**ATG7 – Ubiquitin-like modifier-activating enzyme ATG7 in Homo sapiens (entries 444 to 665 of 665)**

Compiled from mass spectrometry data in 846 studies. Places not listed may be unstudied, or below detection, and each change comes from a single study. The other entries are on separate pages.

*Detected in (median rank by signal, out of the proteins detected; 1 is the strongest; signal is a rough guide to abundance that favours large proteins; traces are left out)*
femoral artery [#2500 of 3600 (1 study)]
transplanted colon organoids [#2800 of 4700 (1 study)]
ovarian carcinoma [#2700 of 4400 (1 study)]
K029A cells [#3300 of 6600 (1 study)]
colon organoids [#3000 of 5400 (2 studies, 2100 to 4000)]
left atrium [#3000 of 5300 (1 study)]
MAST109 cells [#3900 of 8700 (1 study)]
brainstem [#2600 of 4000 (1 study)]
LM3 cells [#3000 of 5300 (1 study)]
Ewing sarcoma xenograft tumors (Homo sapiens with Mus musculus) [#3100 of 5600 (1 study)]
induced pluripotent stem cells [#3700 of 7900 (10 studies, middle half 3300 to 4600)]
pancreatic neuroendocrine neoplasm [#3500 of 7000 (1 study)]
143B cells [#2800 of 4500 (1 study)]
HAP1 cells [#3500 of 7100 (8 studies, middle half 3100 to 4200)]
fibroblasts (Homo sapiens with Human betaherpesvirus 5) [#3500 of 6900 (1 study)]
Kasumi-1 cells [#3200 of 5900 (1 study)]
stem cell-derived cardiomyocyte aggregates [#2700 of 4000 (1 study)]
H4 cells [#3000 of 5100 (1 study)]
Capan-2 cells [#3000 of 4900 (1 study)]
HepG2 cells [#3800 of 8000 (10 studies, middle half 3300 to 4200)]
293T cells [#3700 of 7600 (1 study)]
WaGa cells (Homo sapiens with Merkel cell polyomavirus) [#2800 of 4200 (1 study)]
293T cells (Homo sapiens with Severe acute respiratory syndrome coronavirus 2) [#3700 of 7600 (1 study)]
Hs 578T cells [#3200 of 5600 (2 studies, 3100 to 3400)]
MDA-MB-415 cells [#2700 of 4000 (1 study)]
Mast97 cells [#4000 of 8700 (1 study)]
Huh7 cells [#3800 of 7600 (7 studies, 3300 to 4500)]
colon goblet cells [#3600 of 6800 (1 study)]
OPM-2 cells [#3900 of 8100 (1 study)]
VCaP cells [#3700 of 7100 (1 study)]
H9 embryonic stem cells [#3000 of 4600 (1 study)]
MEG-01 cells [#3800 of 7300 (2 studies, 3700 to 3800)]
brain organoids (Homo sapiens with Oropouche virus) [#3200 of 5200 (1 study)]
Huh7 cells (Homo sapiens with Severe acute respiratory syndrome coronavirus 2) [#3900 of 7600 (1 study)]
LP-1 cells [#4000 of 8100 (1 study)]
prostate cancer cells [#4100 of 8400 (2 studies, 3500 to 4600)]
SK-MEL-2 cells [#3600 of 6600 (1 study)]
A2780 cells [#3900 of 7600 (2 studies, 3100 to 4700)]
GP2d cells [#3500 of 6200 (1 study)]
tonsil [#3200 of 5000 (1 study)]
Huh7 xenograft tumor (Homo sapiens with Mus musculus) [#3000 of 4400 (1 study)]
NIH:OVCAR-3 cells [#3200 of 4900 (1 study)]
aortic smooth muscle cells [#3300 of 5300 (1 study)]
A375R cells [#3400 of 5600 (1 study)]
iPSC-derived cortical neurons [#3400 of 5500 (2 studies, 3000 to 3700)]
valve interstitial cells [#4000 of 7600 (1 study)]
U251 cells [#3700 of 6600 (2 studies, 2700 to 4700)]
MelJuSo cells [#3700 of 6700 (1 study)]
luminal progenitor cells [#3500 of 5800 (1 study)]
astrocytes [#3400 of 5600 (1 study)]
B cells [#3200 of 4900 (2 studies, 1900 to 4500)]
LGG275 astrocytoma cells [#3300 of 5300 (1 study)]
DU145 cells [#3600 of 6200 (2 studies, 3100 to 4100)]
neural progenitor cells [#3900 of 7300 (3 studies, 3600 to 4300)]
ME-1 cells [#3500 of 5800 (1 study)]
iPSC-derived myoblasts [#3500 of 5700 (1 study)]
astrocytes (Homo sapiens with Severe acute respiratory syndrome coronavirus 2) [#3500 of 5600 (1 study)]
right atrium [#3400 of 5200 (2 studies, 3200 to 3500)]
KM12SM cells [#3800 of 6700 (1 study)]
iPSC-derived cardioids [#3200 of 4600 (1 study)]
hepatocytes [#3300 of 4800 (2 studies, 3000 to 3500)]
IGROV1 cells [#3400 of 5200 (1 study)]
KG-1 cells [#3600 of 6000 (1 study)]
UT-7 cells [#3600 of 5900 (1 study)]
OV81.2 cells [#4000 of 7200 (1 study)]
memory T cells [#3500 of 5500 (1 study)]
KM12 cells [#3900 of 6700 (1 study)]
bronchial epithelial cells (Homo sapiens with Severe acute respiratory syndrome-related coronavirus) [#3500 of 5400 (1 study)]
NCI-H660 cells [#4700 of 9500 (1 study)]
TEX cells [#3900 of 6800 (1 study)]
telencephalic organoids [#3700 of 5900 (1 study)]
bronchial epithelial cells (Homo sapiens with Severe acute respiratory syndrome coronavirus 2) [#3500 of 5400 (1 study)]
gastric cancer cell lines [#4200 of 7500 (1 study)]
colon cancer cells [#3800 of 6100 (1 study)]
GSC456 glioblastoma stem cells [#4100 of 7000 (1 study)]
astrocytes (Homo sapiens with Human immunodeficiency virus 1 with Severe acute respiratory syndrome coronavirus 2) [#3700 of 5600 (1 study)]
bronchial epithelial cells [#3700 of 5500 (1 study)]
cardiac organoids [#4000 of 6600 (1 study)]
Caco-2 cells (Homo sapiens with Severe acute respiratory syndrome coronavirus 2) [#3600 of 5200 (1 study)]
naive T cells [#3700 of 5400 (1 study)]
iPSC-derived midbrain dopaminergic neurons [#4100 of 6800 (2 studies, 3800 to 4400)]
T-ALL cells [#4300 of 7500 (1 study)]
A673 cells [#3900 of 5900 (2 studies, 3800 to 3900)]
SU.86.86 cells [#4500 of 7900 (1 study)]
HEL92.1.7 cells [#3900 of 5800 (1 study)]
iPSC-derived cardiac cells [#4300 of 6800 (1 study)]
Ewing sarcoma cells [#4500 of 7300 (1 study)]
EBC-1 cells [#4400 of 7100 (1 study)]
SEM cells [#4800 of 8100 (1 study)]
NCI-H292 cells [#4100 of 6000 (1 study)]
LS174T cells [#4200 of 6000 (1 study)]
KBM-7 cells [#4800 of 7500 (1 study)]
BE(2)-C cells [#5000 of 7400 (1 study)]
COR-L24 cells [#5600 of 8500 (1 study)]

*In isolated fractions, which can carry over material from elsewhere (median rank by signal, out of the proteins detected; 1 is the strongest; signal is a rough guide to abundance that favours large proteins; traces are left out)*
T128 cells, cell surface [#550 of 2800 (1 study)]
neutrophils, cytosol [#430 of 1500 (1 study)]
fibroblasts, cytosol (Homo sapiens with Murine respirovirus) [#890 of 5900 (1 study)]
fibroblasts, cytosol [#910 of 6100 (1 study)]
PC-3 cells, extracellular vesicles [#780 of 3600 (1 study)]
naive pluripotent stem cells, chromatin [#1400 of 5600 (1 study)]
angular gyrus, sarkosyl-insoluble fraction [#1800 of 7500 (1 study)]
metastatic melanoma tissue, extracellular vesicles [#1800 of 6000 (1 study)]
IMR-90 cells, insoluble fraction [#2100 of 7300 (1 study)]

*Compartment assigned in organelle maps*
cytosol [U2OS cells, HEK293 cells, SGBS adipocytes, SGBS preadipocytes, iNeurons, CFBE41o- cells, A549 cells]

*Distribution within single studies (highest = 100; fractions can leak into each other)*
thyroid cancer cells 100, pleura cancer cell lines 68, kidney cancer cell lines 56, urinary tract cancer cells 46, down to biliary tract cancer cell lines 20
BT-549 cells 100, HCC1937 cells 61, MCF7 cells 48, LCC2 cells 47, down to HCC1187 cells 24
BT-549 cells 100, HCC1937 cells 47, MDA-MB-231 cells 45, SUM185PE cells 43, down to HCC2157 cells 29
liver sinusoidal endothelial cells 100, Kupffer cells 90, hepatic stellate cells 49, hepatocytes 18
foreskin fibroblasts 100, embryoid bodies 39, induced pluripotent stem cells 33
foreskin fibroblasts 100, embryoid bodies 70, embryonic stem cells 50
THP-1 cells 100, OCI-AML2 cells 99, MM1 cells 98, Mono-Mac-6 cells 94, down to SET-2 cells 5
RPMI-7951 cells 100, A375 cells 82, G-361 cells 79, SK-MEL-1 cells 43, down to SK-MEL-3 cells 39
COG-LL-356h cells 100, CCRF-SB cells 93, Kasumi-10 cells 92, COG-LL-394h cells 89, down to TANOUE cells 36
SNU-387 cells 100, SNU-182 cells 32, HuH-1 cells 28, Hep3B cells 25, down to PLC/PRF/5 cells 7
BLM cells 100, NCI-H1975 cells 94, LPS141 cells 74, MCF7 cells 71, down to Jurkat cells 42
HPAC cells 100, PANC-1 cells 85, SW1990 cells 47, AsPC-1 cells 46, down to Panc 10.05 cells 33
NCI-H1975 cells culture medium 100, NCI-H23 cells culture medium 75, NCI-H1437 cells culture medium 44
SK-OV-3 cells 100, ES-2 cells 77, CaOV3 cells 68, JHOC-5 cells 66, down to OVSAHO cells 26
fractions of neural stem cells: cytosol 100, whole 75, nucleus 22
NOMO-1 cells 100, K562 cells 25, MOLM-16 cells 14
fractions of HEK293T cells: whole 100, microsomes 73, REEP5-positive ER membrane vesicles 48

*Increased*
22Rv1 prostate cancer cells vs benign RWPE-1 cells, both in MEM [human 22Rv1 prostate cancer cells vs human RWPE-1 benign prostate epithelial cells]: 2.1-fold (n=3)
EBV infection (4 days) vs uninfected [primary B cells isolated from human peripheral blood and cultured]: 1.7-fold (n=3)
EBV infection (7 days) vs uninfected [primary B cells isolated from human peripheral blood and cultured]: 1.7-fold (n=3)
EBV infection (14 days) vs uninfected [primary B cells isolated from human peripheral blood and cultured]: 1.9-fold (n=3)
EBV infection (28 days) vs uninfected [primary B cells isolated from human peripheral blood and cultured]: 1.9-fold (n=3)
BT-549 triple-negative breast cancer cells vs non-tumorigenic MCF-10A cells [human BT-549 breast cancer cells vs human MCF-10A breast epithelial cells]: 2.9-fold (n=9)
SARS-CoV-2 infection (24 h) vs mock [human Calu-3 cells]: 1.5-fold (n=3)
hESC-macrophage engraftment vs no macrophages, day 3 [engineered cardiac microtissues from human embryonic stem cell-derived cardiomyocytes and fibroblasts]: 3.5-fold (n=7)
hESC-macrophage engraftment vs no macrophages, day 14 [engineered cardiac microtissues from human embryonic stem cell-derived cardiomyocytes and fibroblasts]: 1.8-fold (n=9)
cortical organoids (BrainPhys medium) vs undifferentiated iPSCs [10-week cortical organoids differentiated from human induced pluripotent stem cells vs human induced pluripotent stem cells (UCLiOO017-A-1 line)]: 1.8-fold (n=3)
90 days of differentiation vs undifferentiated stem cells [human neocortex-derived neuroepithelial stem cell cultures]: 1.7-fold (n=3)
embryoid body differentiation vs undifferentiated stem cells [embryoid bodies differentiated from human HS980 embryonic stem cells vs human HS980 embryonic stem cells]: 1.4-fold (n=3)
MG132 vs DMSO in cysteine-free medium [human HEK293T cells]: 1.7-fold (n=4)
PSTK knockout vs wild type [human HT-1080 cells]: 1.5-fold (n=5)
Ngn2-induced neurons (18 days) vs hiPSCs [human hiPSC-derived Ngn2-induced neurons vs human hiPSCs]: 2.3-fold (n=2)
day 1 vs day 0 of neuronal differentiation [H9 human embryonic stem cells differentiating into induced neurons by NGN2 induction]: 1.3-fold (n=2)
day 2 vs day 0 of neuronal differentiation [H9 human embryonic stem cells differentiating into induced neurons by NGN2 induction]: 1.7-fold (n=2)
day 4 vs day 0 of neuronal differentiation [H9 human embryonic stem cells differentiating into induced neurons by NGN2 induction]: 1.9-fold (n=2)
day 6 vs day 0 of neuronal differentiation [H9 human embryonic stem cells differentiating into induced neurons by NGN2 induction]: 1.9-fold (n=2); this study has 3 more such comparisons
day 40 neurons vs undifferentiated iPSCs [human iPSC-derived NGN2-induced glial-free excitatory neurons (igNeurons) differentiated from iPSCs]: 1.9-fold (n=3)
day 7 of neuronal induction vs undifferentiated iPSCs [human iPSC-derived cells carrying doxycycline-inducible NGN2, cultured feeder-free]: 1.9-fold (n=3)
day 14 of neuronal induction vs undifferentiated iPSCs [human iPSC-derived cells carrying doxycycline-inducible NGN2, cultured feeder-free]: 1.8-fold (n=3)
day 17 of differentiation vs day 0 [human induced pluripotent stem cells differentiated into keratinocytes in culture]: 1.8-fold (n=5)
chronic BRAF-inhibitor resistant vs parental, both DMSO-treated [human K029A melanoma cells]: 2.7-fold (n=3)
hepatocellular carcinoma tumor vs adjacent non-tumor tissue [liver tissue from patients with hepatocellular carcinoma]: 1.6-fold (n=124)
LNCaP prostate cancer cells vs benign RWPE-1 cells, both in MEM [human LNCaP prostate cancer cells vs human RWPE-1 benign prostate epithelial cells]: 1.8-fold (n=3)
M2 macrophages vs monocytes [monocyte-derived myeloid cells from healthy human blood donors vs monocytes from healthy human blood donors]: 1.6-fold (n=3)
doxycycline-induced EWSR1-FLI1 knockdown vs untreated [human MHH-ES-1 Ewing sarcoma cells with doxycycline-inducible EWSR1-FLI1 shRNA]: 1.6-fold (n=3)
10 nM crenolanib plus 50 nM HPI-1 vs DMSO control [extracellular vesicles secreted by human MOLM-14 acute myeloid leukemia cells]: 1.4-fold (n=3)
CAF-induced MDSC vs immature dendritic cells [monocyte-derived myeloid cells from healthy human blood donors]: 1.7-fold (n=3)
PC3 prostate cancer cells vs benign RWPE-1 cells, both in MEM [human PC3 prostate cancer cells vs human RWPE-1 benign prostate epithelial cells]: 3.4-fold (n=3)
day 8 vs day 0 of neuronal induction, 2D culture [human ReNcell neural stem cells differentiated into neurons]: 1.4-fold (n=2)
day 18 vs day 0 of neuronal induction, 2D culture [human ReNcell neural stem cells differentiated into neurons]: 1.5-fold (n=2)
day 8 vs day 0 of neuronal induction, 3D culture [human ReNcell neural stem cells differentiated into neurons]: 1.3-fold (n=2)
day 18 vs day 0 of neuronal induction, 3D culture [human ReNcell neural stem cells differentiated into neurons]: 1.5-fold (n=2)
retinoic acid (7 days) vs vehicle [human SH-SY5Y neuroblastoma cells]: 1.9-fold (n=3)
heterozygous USP7 knockout vs wild type, differentiated [human SH-SY5Y neuroblastoma cells]: 1.7-fold (n=3)
periprosthetic joint infection vs non-infectious arthroplasty failure [sonicate fluid from arthroplasty components removed at revision surgery from people]: 2.5-fold (n=24)
GPX1 shRNA knockdown vs non-targeting control shRNA [human T-5H-FC#1 myxoid liposarcoma model cells transduced with lentiviral shRNA, grown as adherent monolayer cultures]: 1.7-fold (n=3)
TNF plus cycloheximide (24 h) vs before treatment [culture supernatant of human THP-1 cells]: 2.7-fold (n=4)
PMA-differentiated M0 macrophages vs undifferentiated THP-1 monocytes [PMA-differentiated human THP-1 macrophages vs human THP-1 cells]: 2.2-fold (n=3)
etoposide-resistant WERI-ETOR vs parental WERI-RB1 [human WERI-RB1 retinoblastoma cells]: 1.7-fold (n=5)

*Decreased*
Plasmax vs DMEM culture medium [human CRL-1620 brain cancer cells]: quantified only in DMEM (n=3)
invasive carcinoma vs FOXJ1-negative epithelium [laser-microdissected epithelial cells from human fallopian tube lesions and high-grade serous carcinoma]: 1.7-fold (n=6)
COX6B1 knockout vs wild type [human HEK293 cells]: 1.7-fold (n=3)
HCMV infection (72 h) vs mock, in wild-type cells [human HFF-1 foreskin fibroblasts]: 1.6-fold (n=4)
MG132 (from 2 h after infection) vs no MG132, in vaccinia virus infection at 12 h [human HFFF-TERT fibroblasts]: 1.4-fold (n=3)
Torin2 (24 h) vs DMSO [human HMC3 microglial cells]: 1.9-fold (n=3)
DMAG-17 (3 days) vs untreated [proliferative early-passage human IMR90 lung fibroblasts]: 1.5-fold (n=3)
iPSC 201B7 vs parental dermal fibroblasts [human induced pluripotent stem cells 201B7 vs human dermal fibroblasts HDF1388 in culture]: 1.7-fold (n=3)
day 4 of differentiation vs day 0 iPSCs [human Ff-I01 iPSCs differentiated into hepatocyte-like cells in 2D culture]: 1.5-fold (n=2)
day 7 of differentiation vs day 0 iPSCs [human Ff-I01 iPSCs differentiated into hepatocyte-like cells in 2D culture]: 2.4-fold (n=3)
day 9 of differentiation vs day 0 iPSCs [human Ff-I01 iPSCs differentiated into hepatocyte-like cells in 2D culture]: 1.9-fold (n=3)
day 11 of differentiation vs day 0 iPSCs [human Ff-I01 iPSCs differentiated into hepatocyte-like cells in 2D culture]: 2.1-fold (n=3); this study has 3 more such comparisons
lymphocyte-rich hepatocellular carcinoma vs adjacent normal tissue [formalin-fixed paraffin-embedded liver tissue from patients with hepatocellular carcinoma]: 1.6-fold (n=13)
MDA-MB-231 triple-negative breast cancer cells vs non-tumorigenic MCF-10A cells [human MDA-MB-231 breast cancer cells vs human MCF-10A breast epithelial cells]: 2.3-fold (n=9)
RMC-7977 (168 h) vs DMSO [human PANC-1 pancreatic cancer cells]: 1.8-fold (n=3)
5 uM brequinar (24 h) vs DMSO [human PaTu-8902 pancreatic cancer cells]: 1.5-fold (n=3)
500 nM brequinar (7 days) vs DMSO [human PaTu-8902 pancreatic cancer cells]: 1.9-fold (n=3)
5 uM brequinar (7 days) vs DMSO [human PaTu-8902 pancreatic cancer cells]: 1.6-fold (n=3)
JNJ-64619178 plus indisulam (96 h) vs DMSO [human PSN1 pancreatic cancer cells]: 1.8-fold (n=8)
differentiated vs undifferentiated, wild type [human SH-SY5Y neuroblastoma cells]: 1.6-fold (n=3)
MZ1-resistant vs parental [human SUM159 breast cancer cells]: 2.5-fold (n=4)

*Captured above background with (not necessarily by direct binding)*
HA-GABARAP-L2 WT pull-down vs HA-only control [anti-HA pull-downs from human HEK293T cells]: 170-fold (n=3)
HA-GABARAP-L2 S87/88A pull-down vs HA-only control [anti-HA pull-downs from human HEK293T cells]: 280-fold (n=3)
HA-GABARAP-L2 S87/88D pull-down vs HA-only control [anti-HA pull-downs from human HEK293T cells]: 160-fold (n=3)
FLAG-GABARAPL1 pull-down vs control [anti-FLAG pull-downs from human HEK293T cells]: quantified only in GABARAPL1 WT (n=2)
FAM134B BiCAP pull-down vs control vector pull-down [anti-GFP BiCAP pull-downs from human HEK293T cells co-expressing V1 and V2 constructs]: 2.9-fold (n=3)
FAM134B BiCAP pull-down vs control vector pull-down, both with Torin 1 [anti-GFP BiCAP pull-downs from human HEK293T cells co-expressing V1 and V2 constructs]: 3.2-fold (n=3)
FLAG-USP19 pull-down vs FLAG-MXRA8 pull-down [anti-FLAG pull-downs from human HEK293T cells]: 4.6-fold (n=4)
ATG7(2) pull-down vs empty vector pull-down [anti-FLAG pull-downs from human Huh7 cells]: 27-fold (n=3)
ATG7(1) pull-down vs uninduced control pull-down [anti-FLAG pull-downs from human Huh7 cells]: 32-fold (n=3)
ATG7(2) pull-down vs uninduced control pull-down [anti-FLAG pull-downs from human Huh7 cells]: 19-fold (n=3)
GFP-GABARAP pull-down vs GFP-3xFLAG alone [anti-GFP pull-downs from human MCF-7 cells expressing doxycycline-induced GFP-tagged proteins]: quantified only in GABARAP (n=4)
GFP-GABARAPL2 pull-down vs GFP-3xFLAG alone [anti-GFP pull-downs from human MCF-7 cells expressing doxycycline-induced GFP-tagged proteins]: quantified only in GABARAPL2 (n=4)
GFP-LC3B pull-down vs GFP-3xFLAG alone [anti-GFP pull-downs from human MCF-7 cells expressing doxycycline-induced GFP-tagged proteins]: quantified only in LC3B (n=4)
MFN2 pull-down vs IgG control pull-down, in wild-type cells [anti-MFN2 immunoprecipitations from human MShef11 embryonic stem cells vs anti-IgG control immunoprecipitations from human MShef11 embryonic stem cells]: 2.1-fold (n=3)
NS2A BioID vs negative control [BioID proximity-labelled proteins from human T-REx HEK293 cells]: 5.7-fold (n=3)
NS2B BioID vs negative control [BioID proximity-labelled proteins from human T-REx HEK293 cells]: 5.7-fold (n=4)
NS5 BioID vs negative control [BioID proximity-labelled proteins from human T-REx HEK293 cells]: 5.5-fold (n=4)

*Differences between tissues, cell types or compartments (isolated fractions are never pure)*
primary adipocytes vs stromal vascular fraction [Homo sapiens]: 1.6-fold lower (n=7)
nucleus vs cytosol, resting cells [Homo sapiens CD4+ T cells]: 3.3-fold lower (n=3)
membrane/organelle fraction vs cytosol, resting cells [Homo sapiens CD4+ T cells]: 3.4-fold lower (n=3)
isolated cerebral vessels vs bulk cortical tissue [cortical brain tissue of healthy adult humans]: 6.4-fold lower (n=4)
fibroblasts vs iPSCs [Homo sapiens]: 3-fold higher (n=3)
foreskin fibroblasts vs HS980 embryonic stem cells [Homo sapiens]: 2-fold higher (n=3)
nuclear fraction vs cytoplasmic fraction [Homo sapiens HEK293F cells]: 4.7-fold lower (n=4)
microsomes vs cell lysate [human HEK293T cells expressing cleavable epitope-tagged REEP5]: 1.4-fold lower (n=3)
hepatic stellate cells vs hepatocytes [Homo sapiens]: 2.7-fold higher (n=3)
HepG2 cells vs PH5CH hepatocytes [Homo sapiens]: 2-fold lower (n=3)
HUVECs vs iPSCs [Homo sapiens]: 2.2-fold higher (n=3)
KURAMOCHI vs OVSAHO cells [Homo sapiens]: 1.7-fold higher (n=6)
liver sinusoidal endothelial cells vs hepatocytes [Homo sapiens]: 4.5-fold higher (n=3)
MoVes vs small EVs [extracellular vesicles from human MDA-MB-231 breast cancer cells]: 1.7-fold lower (n=3)
monocytes vs CD8+ T cells [Homo sapiens]: quantified only in Monocytes (n=4)
nucleus vs whole cell input [human neural stem cells]: 3.2-fold lower (n=4)
nucleus vs cytosol [human neural stem cells]: 4.4-fold lower (n=4)
ductal organoids vs exocrine tissue [Homo sapiens]: 3-fold lower (n=2)
stroma vs tumor epithelium [Homo sapiens]: 1.9-fold higher (n=15)
whole adipose tissue vs stromal vascular fraction [Homo sapiens]: 1.6-fold lower (n=7)